OTX2 Homeobox protein OTX2 in Homo sapiens [P32243]

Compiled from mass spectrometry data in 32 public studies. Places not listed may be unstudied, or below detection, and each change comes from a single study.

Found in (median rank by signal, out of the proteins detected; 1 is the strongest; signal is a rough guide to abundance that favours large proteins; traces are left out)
D283 Med cells  no. 1700 of 9600 (1 study)
cerebral organoids  no. 1900 of 6500 (2 studies, 1600 to 2200)
medulloblastoma  no. 2300 of 8200 (1 study)
medulloblastoma tumor  no. 2300 of 8300 (1 study)
brain organoids (Homo sapiens with Oropouche virus)  no. 1900 of 5200 (1 study)
embryoid bodies  no. 2500 of 7200 (1 study)
HAP1 cells  no. 2500 of 7200 (8 studies, middle half 2000 to 3100)
iPSC-derived cardiomyocytes  no. 3300 of 8600 (2 studies, 1400 to 5300)
iPSC-derived retinal pigment epithelium  no. 3100 of 7600 (1 study)
retinal pigment epithelium  no. 3100 of 7100 (1 study)
stem cell-derived cerebral organoids  no. 3100 of 5600 (1 study)
induced pluripotent stem cells  no. 4200 of 8100 (3 studies, 3800 to 5400)
iPS cells  no. 3900 of 6700 (2 studies, 2100 to 5600)
blastocyst  no. 3700 of 5800 (1 study)
ARPE-19 cells  no. 4500 of 8300 (1 study)
embryonic stem cells  no. 5300 of 9300 (2 studies, 4700 to 5900)

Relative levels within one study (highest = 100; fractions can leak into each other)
embryoid bodies 100, induced pluripotent stem cells 43, foreskin fibroblasts 10
embryoid bodies 100, embryonic stem cells 87, foreskin fibroblasts 19
fractions of neural stem cells: nucleus 100, whole 25, cytosol 5

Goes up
embryoid bodies differentiated from human hi12 iPSCs vs human hi12 induced pluripotent stem cells; embryoid bodies vs iPSCs: 2.3× (n=3)
human induced pluripotent stem cells 201B7 vs human dermal fibroblasts HDF1388 in culture; iPSC 201B7 vs parental dermal fibroblasts: quantified only in iPSC (n=3)
human Ff-I01 iPSCs differentiated into hepatocyte-like cells in 2D culture; day 4 of differentiation vs day 0 iPSCs: 12× (n=2)
human Ff-I01 iPSCs differentiated into hepatocyte-like cells in 2D culture; day 7 of differentiation vs day 0 iPSCs: 10× (n=3)
human Ff-I01 iPSCs differentiated into hepatocyte-like cells in 2D culture; day 9 of differentiation vs day 0 iPSCs: 2.8× (n=3)
early-stage non-small cell lung cancer tumours; squamous cell carcinoma vs adenocarcinoma: 1.5× (n=32)
human pluripotent stem cells differentiating into cerebral organoids; 4 days vs 0 min of differentiation: 1.6× (n=4)

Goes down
differentiated polarized monolayers of human ARPE-19 cells; LPS (24 h) vs untreated: 1.6× (n=3)
brain organoids derived from human induced pluripotent stem cells; prototypic OROV BeAn infection vs mock: 2.5× (n=3)
brain organoids derived from human induced pluripotent stem cells; novel reassortant OROV infection vs mock: 2.6× (n=3)
embryoid bodies differentiated from human HS980 embryonic stem cells vs human HS980 embryonic stem cells; embryoid body differentiation vs undifferentiated stem cells: 2.3× (n=3)
human HAP1 cells; USP18 knockout vs wild type, both treated with IFN: 1.8× (n=3)
human HAP1 cells; IFNα2a vs untreated, in USP18 knockout: 2.6× (n=3)
human induced pluripotent stem cells differentiated into keratinocytes in culture; day 17 of differentiation vs day 0: quantified only in Day 0 (n=5)
human Ff-I01 iPSCs differentiated into hepatocyte-like cells in 2D culture; day 13 of differentiation vs day 0 iPSCs: 1.8× (n=3)
human Ff-I01 iPSCs differentiated into hepatocyte-like cells in 2D culture; day 17 of differentiation vs day 0 iPSCs: 4.2× (n=2)
human Ff-I01 iPSCs differentiated into hepatocyte-like cells in 2D culture; day 21 of differentiation vs day 0 iPSCs: 3.4× (n=3)
human MHH-ES-1 Ewing sarcoma cells with doxycycline-inducible EWSR1-FLI1 shRNA; doxycycline-induced EWSR1-FLI1 knockdown vs untreated: 2× (n=3)
human induced pluripotent stem cell-derived retinal pigment epithelium monolayers; 12 h after enzymatic dissociation vs undissociated monolayer: 2.9× (n=3)
human induced pluripotent stem cell-derived retinal pigment epithelium monolayers; 48 h after enzymatic dissociation vs undissociated monolayer: 1.8× (n=3)

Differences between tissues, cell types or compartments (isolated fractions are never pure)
Homo sapiens; foreskin fibroblasts vs H9 embryonic stem cells: 4.6× lower (n=3)
human neural stem cells; nucleus vs whole cell input: 4× higher (n=4)
human neural stem cells; nucleus vs cytosol: 18× higher (n=4)

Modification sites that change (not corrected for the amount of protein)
K107 acetylation (P32243): human HAP1 cells; MS-275 (3 µM, 6 h) vs untreated: 1.4× higher (n=3)
S282 phosphorylation (P32243): human pluripotent stem cells differentiating into cerebral organoids; 4 days vs 0 min of differentiation: 1.7× higher (n=4)
S282 phosphorylation (P32243): human pluripotent stem cells differentiating into cerebral organoids; 8 days vs 0 min of differentiation: 1.4× higher (n=4)